== pstS (Phosphate-binding protein PstS), Staphylococcus aureus [Q2FYP6] ==

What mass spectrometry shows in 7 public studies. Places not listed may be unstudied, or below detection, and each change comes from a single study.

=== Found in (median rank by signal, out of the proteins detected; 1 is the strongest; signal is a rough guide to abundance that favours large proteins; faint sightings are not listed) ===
- cultured cells; rank 880 of 1500 (2 studies, 850 to 900)

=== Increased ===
- stationary phase vs exponential phase — Staphylococcus aureus NCTC8325 cultures in Mueller-Hinton broth — 2.3-fold (n=4)
- Stk1 (pknB) disruption vs control sdrE disruption — Staphylococcus aureus USA300 JE2 transposon mutants grown overnight in Todd Hewitt broth — 1.6-fold (n=4)
- 6 µM L15 (5 h) vs DMSO — Staphylococcus aureus USA300 Lac (JE2) cells — 150-fold (n=4)
- growth in milk vs growth on BHI — Staphylococcus aureus JE2 (MRSA) cultures grown on agar — quantified only in Milk (n=5)

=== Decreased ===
- monensin-resistant mutant 1 vs susceptible parent strain — Staphylococcus aureus USA300 JE2 strains grown in Mueller-Hinton broth — 1.3-fold (n=2)
- monensin-resistant mutant 2 vs susceptible parent strain — Staphylococcus aureus USA300 JE2 strains grown in Mueller-Hinton broth — 3.3-fold (n=2)
- monensin-resistant mutant 3 vs susceptible parent strain — Staphylococcus aureus USA300 JE2 strains grown in Mueller-Hinton broth — 1.8-fold (n=2)
- monensin-resistant mutant 4 vs susceptible parent strain — Staphylococcus aureus USA300 JE2 strains grown in Mueller-Hinton broth — 4.6-fold (n=2)
- 6 h vs 3 h of growth — cells of Staphylococcus aureus USA300 LAC grown in TSB — 2.3-fold (n=4)
- 16 h vs 3 h of growth — cells of Staphylococcus aureus USA300 LAC grown in TSB — 2.3-fold (n=4)